H2AFY2, Core histone macro-H2A in Bos taurus

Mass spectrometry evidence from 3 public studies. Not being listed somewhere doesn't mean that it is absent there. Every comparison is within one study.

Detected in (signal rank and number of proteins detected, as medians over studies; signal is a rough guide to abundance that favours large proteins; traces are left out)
anterior pituitary	#420 of 3800 (1 study)
testis	#1800 of 4400 (1 study)
cumulus cells	#1300 of 2100 (1 study)